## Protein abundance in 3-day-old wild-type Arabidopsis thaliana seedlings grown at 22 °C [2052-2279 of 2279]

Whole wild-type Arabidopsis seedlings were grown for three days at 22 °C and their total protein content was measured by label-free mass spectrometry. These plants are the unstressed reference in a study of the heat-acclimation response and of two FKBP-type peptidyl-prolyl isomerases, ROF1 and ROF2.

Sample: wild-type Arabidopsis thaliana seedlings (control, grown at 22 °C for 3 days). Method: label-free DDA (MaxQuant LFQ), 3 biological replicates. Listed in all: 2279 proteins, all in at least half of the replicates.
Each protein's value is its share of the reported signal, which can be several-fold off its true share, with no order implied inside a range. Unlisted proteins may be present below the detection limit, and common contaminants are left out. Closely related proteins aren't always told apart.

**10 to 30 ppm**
AAC3 (ADP,ATP carrier protein 3, mitochondrial); AAE16 (Probable acyl-activating enzyme 16, chloroplastic); ABCB25 (ABC transporter B family member 25, mitochondrial); AGD5 (ADP-ribosylation factor GTPase-activating protein AGD5); AGD7 (ADP-ribosylation factor GTPase-activating protein AGD7); AIG2LA (AIG2-like protein A); ALY4 (THO complex subunit 4D); AMPD (AMP deaminase); At1g07750 (At1g07750/F24B9_13); At1g07990 (At1g07990/T6D22_5); At1g21080 (At1g21080/T22I11_9); At1g21350 (At1g21350); At1g53070 (Lectin-like protein At1g53070); At1g55890 (Small ribosomal subunit protein mS78 (rPPR3a)); At1g60420 (Probable nucleoredoxin 1); At1g67680 (Signal recognition particle subunit SRP72); At1g69250 (Nuclear transport factor 2 (NTF2) family protein with RNA binding (RRM-RBD-RNP motifs) domain-containing protein); At1g74320 (Probable choline kinase 2); At1g75220 (Sugar transporter ERD6-like 6); At1g79990 (Coatomer subunit beta'-1); At2g18990 (Thioredoxin domain-containing protein 9 homolog); At2g20490 (H/ACA ribonucleoprotein complex subunit 3-like protein); At2g25280 (AmmeMemoRadiSam system protein B); At2g25950 (At2g25950); At2g32150 (At2g32150/F22D22.10).
At2g34310 (Expressed protein); At2g37500 (Arginine biosynthesis bifunctional protein ArgJ, chloroplastic); At2g43630 (Nucleusenvelope protein); At2g44760 (Dihydroorotate dehydrogenase (DUF3598)); At3g02420 (AT3g02420/F16B3_5); At3g14920 (Peptide-N4-(N-acetyl-beta-glucosaminyl)asparagine amidase A protein); At3g17770 (At3g17770); At3g20790 (NAD(P)-binding Rossmann-fold superfamily protein); At3g27180 (At3g27180); At3g45770 (Enoyl-[acyl-carrier-protein] reductase, mitochondrial); At3g49140 (Uncharacterized protein At3g49140); At3g62310/At2g47250 (Probable pre-mRNA-splicing factor ATP-dependent RNA helicase DEAH2); At4g03200 (Catalytics); At4g20830 (Berberine bridge enzyme-like 19); At4g21660 (At4g21660); At4g22490 (Bifunctional inhibitor/lipid-transfer protein/seed storage 2S albumin superfamily protein); At4g26870 (Aspartate--tRNA ligase 1, cytoplasmic); At4g27530 (At4g27530); At4g27700 (Rhodanese-like domain-containing protein 14, chloroplastic); At4g29270 (Acid phosphatase-like protein); At4g35850 (Pentatricopeptide repeat-containing protein At4g35850, mitochondrial); At4g36390 (CDK5RAP1-like protein); At4g37550 (Acetamidase/Formamidase family protein); At4g39150 (AT4g39150/T22F8_50); At5g08650 (Translation factor GUF1 homolog, chloroplastic).
At5g11340 (Acyl-CoA N-acyltransferases (NAT) superfamily protein); At5g11900 (Translation machinery-associated protein 22); At5g18400 (Anamorsin homolog); At5g19150 (ATP-dependent (S)-NAD(P)H-hydrate dehydratase); At5g22810 (GDSL esterase/lipase At5g22810); At5g42220 (AT5g42220/K5J14_2); At5g42765 (Plasma membrane fusion protein); At5g44720 (Molybdenum cofactor sulfurase family protein); At5g52970 (Thylakoid lumenal 15.0 kDa protein 2, chloroplastic); At5g53850 (Probable bifunctional methylthioribulose-1-phosphate dehydratase/enolase-phosphatase E1); At5g61510 (Probable quinone oxidoreductase); At5g66470 (GTPase ERA-like, chloroplastic); ATJ2 (Chaperone protein dnaJ 2); BIG3 (Brefeldin A-inhibited guanine nucleotide-exchange protein 3); BOLA4 (Protein BOLA4, chloroplastic/mitochondrial); BPG2 (GTP-binding protein BRASSINAZOLE INSENSITIVE PALE GREEN 2, chloroplastic); BSK1 (Serine/threonine-protein kinase BSK1); BSK5 (Serine/threonine-protein kinase BSK5); bVPE (Vacuolar-processing enzyme beta-isozyme); C7A10.760 (Uncharacterized protein AT4g36600); CAND1 (Cullin-associated NEDD8-dissociated protein 1); CCD1 (Carotenoid 9,10(9',10')-cleavage dioxygenase 1); CCR1 (Cinnamoyl-CoA reductase 1); CDA1 (Cytidine deaminase 1); CEQORH (Chloroplast envelope quinone oxidoreductase homolog).
CESA3 (Cellulose synthase A catalytic subunit 3 [UDP-forming]); CHL (Chloroplastic lipocalin); CML20 (Probable calcium-binding protein CML20); CPN60B3 (Chaperonin 60 subunit beta 3, chloroplastic); CRTISO (Prolycopene isomerase, chloroplastic); CRWN1 (Protein CROWDED NUCLEI 1); CUL1 (Cullin-1); CYCLASE2 (Cyclase-like protein 2); CYP28 (Peptidyl-prolyl cis-trans isomerase CYP28, chloroplastic); DHDPS1/DHDPS2 (4-hydroxy-tetrahydrodipicolinate synthase 1, chloroplastic); DL4585C (Poly(U)-specific endoribonuclease-B protein); DRG1/DRG2 (Developmentally-regulated G-protein 1); DRP1E (Phragmoplastin DRP1E); DXS (1-deoxy-D-xylulose-5-phosphate synthase, chloroplastic); ECH (Golgi apparatus membrane protein-like protein ECHIDNA); ECH2 (Enoyl-CoA hydratase 2, peroxisomal); EFTS (Elongation factor Ts, mitochondrial); EGY2 (Probable zinc metalloprotease EGY2, chloroplastic); EM6 (Em-like protein GEA6); EMB1796 (Pentatricopeptide repeat-containing protein At3g49240, mitochondrial); EMB2768 (Tyrosine--tRNA ligase, chloroplastic/mitochondrial); ENGB-2 (AT5g11480/F15N18_70); ENO3 (Cytosolic enolase 3); F27H5_130 (Palmitoyl-protein thioesterase 1); F9F8.12 (Outer membrane OMP85 family protein).
FAP3 (Fatty-acid-binding protein 3, chloroplastic); FKBP17-2 (Peptidyl-prolyl cis-trans isomerase FKBP17-2, chloroplastic); FKBP65 (Peptidyl-prolyl cis-trans isomerase FKBP65); FZL (Probable transmembrane GTPase FZO-like, chloroplastic); G6PD5/G6PD6 (Glucose-6-phosphate 1-dehydrogenase 5, cytoplasmic); GET3B (ATPase GET3B); GGCT2;3 (Gamma-glutamylcyclotransferase 2-3); GLCNAC1PUT2/GLCNAC1PUT1 (UDP-N-acetylglucosamine diphosphorylase 2); GLDH (L-galactono-1,4-lactone dehydrogenase, mitochondrial); GLXI-LIKE (At2g32090/F22D22.16); GRP3S (Glycine-rich protein 3 short isoform); HDT1 (Histone deacetylase HDT1); HSP17.4A (17.4 kDa class I heat shock protein); HSP17.4B (17.4 kDa class III heat shock protein); HSP17.8 (17.8 kDa class I heat shock protein); HSP23.5 (23.5 kDa heat shock protein, mitochondrial); HSP70-14 (Heat shock 70 kDa protein 14); HSP70-5 (Heat shock 70 kDa protein 5); IBR3 (Probable acyl-CoA dehydrogenase IBR3); IDH6 (Isocitrate dehydrogenase [NAD] catalytic subunit 6, mitochondrial); ISE2 (DExH-box ATP-dependent RNA helicase DExH15 chloroplastic); ISS1 (Aromatic aminotransferase ISS1); JAL36 (Jacalin-related lectin 36); LAC7 (Laccase-7); LIF2 (Heterogeneous nuclear ribonucleoprotein Q).
LKHA4 (Leucine aminopeptidase); LSMT-L ([Fructose-bisphosphate aldolase]-lysine N-methyltransferase, chloroplastic); MBF1C (Multiprotein-bridging factor 1c); MDAR4 (Monodehydroascorbate reductase 4, peroxisomal); MEBL (Membrane protein of ER body-like protein); MEE14 (CCG-binding protein 1); MEE23/At1g30760 (Monolignol oxidoreductase AtBBE-like 15); MES16 (pFDCC methylesterase MES16); MIF21.11 (indole-3-glycerol-phosphate synthase); MPA24.10 (2-oxoglutarate dehydrogenase, mitochondrial); MPC4 (Mitochondrial pyruvate carrier 4); MPK4/MPK11 (Mitogen-activated protein kinase 4); MRG7.18 (Uncharacterized protein At5g18230); MRS2-11 (Magnesium transporter MRS2-11, chloroplastic); MSRB1 (Peptide methionine sulfoxide reductase B1, chloroplastic); MTX1 (Mitochondrial outer membrane import complex protein METAXIN); MUK11.15 (Nuclear transport factor 2 (NTF2) family protein); ND1 (NADH-ubiquinone oxidoreductase chain 1); NEET (CDGSH iron-sulfur domain-containing protein NEET); NOT1 (Transcription regulator); NUP98A (Nuclear pore complex protein NUP98A); OBGL (GTP-binding protein OBGC, chloroplastic); OTU5 (OVARIAN TUMOR DOMAIN-containing deubiquitinating enzyme 5); OXR5 (TLD-domain containing nucleolar protein); PBE2 (Proteasome subunit beta type-5-B).
PBP2 (PYK10-binding protein 2); PDIL1-6 (Protein disulfide isomerase-like 1-6); PDS5A (Sister chromatid cohesion protein PDS5 homolog A); PDS5C (Sister chromatid cohesion protein PDS5 homolog C); PER39 (Peroxidase 39); PIP2-3 (Aquaporin PIP2-3); PIRL9 (Plant intracellular Ras-group-related LRR protein 9); PME1 (Pectinesterase 1); PMI1 (Protein PLASTID MOVEMENT IMPAIRED 1); PP2A1/PP2A2 (Serine/threonine-protein phosphatase PP2A-1 catalytic subunit); PP2AB1 (Serine/threonine protein phosphatase 2A 55 kDa regulatory subunit B alpha isoform); PRCE3 (Transmembrane protein); PRF3/PRF5 (Profilin-3); PRL1 (Protein pleiotropic regulatory locus 1); PRP19A (Pre-mRNA-processing factor 19 homolog 1); PRP19B (Pre-mRNA-processing factor 19 homolog 2); PRS1/PRS2 (Ribose-phosphate pyrophosphokinase 1, chloroplastic); PSL4 (Glucosidase 2 subunit beta); PTP1 (Protein-tyrosine-phosphatase PTP1); PXN (Peroxisomal nicotinamide adenine dinucleotide carrier); PYR1 (Abscisic acid receptor PYR1); RBB1 (A-kinase anchor-like protein); RBP47B' (Polyadenylate-binding protein RBP47B'); RH22 (DEAD-box ATP-dependent RNA helicase 22); RH47 (DEAD-box ATP-dependent RNA helicase 47, mitochondrial).
RIBA1 (Bifunctional riboflavin biosynthesis protein RIBA 1, chloroplastic); RNU1 (U1 small nuclear ribonucleoprotein 70 kDa); RPN3B (26S proteasome non-ATPase regulatory subunit 3 homolog B); RPN9A (26S proteasome non-ATPase regulatory subunit 13 homolog A); RPT2 (Root phototropism protein 2); RRA3 (Arabinosyltransferase RRA3); SCPL19 (Serine carboxypeptidase-like 19); SEC221 (25.3 kDa vesicle transport protein SEC22-1); SEC8 (Exocyst complex component SEC8); SECE1 (Preprotein translocase subunit SECE1); SKD1 (Protein SUPPRESSOR OF K(+) TRANSPORT GROWTH DEFECT 1); SKIP (SNW/SKI-interacting protein); SLY1 (SEC1 family transport protein SLY1); SMT2 (24-methylenesterol C-methyltransferase 2); SNF4 (Sucrose nonfermenting 4-like protein); SRPP (Protein SEED AND ROOT HAIR PROTECTIVE PROTEIN); SS3 (Starch synthase 3, chloroplastic/amyloplastic); SUS3 (Sucrose synthase 3); SYT5 (Synaptotagmin-5); T1B9.26 (PPPDE putative thiol peptidase family protein); T22E16.90 (glucan endo-1,3-beta-D-glucosidase); T5J17.130 (DnaJ-like protein); TAF15B (Transcription initiation factor TFIID subunit 15b); TGD2 (Protein TRIGALACTOSYLDIACYLGLYCEROL 2, chloroplastic); TIM17-2 (Mitochondrial import inner membrane translocase subunit TIM17-2).
TPR10 (Ankyrin repeat family protein); U2AF35A/U2AF35B (Splicing factor U2af small subunit A); UBA2 (Ubiquitin-activating enzyme E1 2); UGE3 (Bifunctional UDP-glucose 4-epimerase and UDP-xylose 4-epimerase 3); UGT74E2/UGT74E1 (UDP-glycosyltransferase 74E2); UGT75B1 (UDP-glycosyltransferase 75B1); UP6 (F17F16.6 protein); UPL2 (E3 ubiquitin-protein ligase UPL2); VHA-a2 (V-type proton ATPase subunit a2); VIK (Serine/threonine-protein kinase VIK); WDL4 (Protein WVD2-like 4); Y14 (RNA-binding protein Y14).

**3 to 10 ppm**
2ODDC23.1 (Homoarginine-6-hydroxylase 2-ODD-C23.1); ALPHA-ADR/ALPHAC-AD (AP-2 complex subunit alpha-1); At1g65010 (Putative WEB family protein At1g65010, chloroplastic); At3g07010/At5g48900 (Probable pectate lyase 8); dl3740c (HSR201-like protein); EMB1067 (2'-phosphotransferase); FBA5 (Fructose-bisphosphate aldolase 5, cytosolic); HSP18.1 (18.1 kDa class I heat shock protein); JMJ30 (Lysine-specific demethylase JMJ30); MWD9.13 (At5g22340); NOT11 (CCR4-NOT transcription complex subunit 11); RAB28 (Late embryogenesis abundant protein 31); RABA1D (Ras-related protein RABA1d); TOPP2/TOPP1 (Serine/threonine-protein phosphatase PP1 isozyme 2); UCH2 (Ubiquitin carboxyl-terminal hydrolase 2); WDL5 (Protein WVD2-like 5).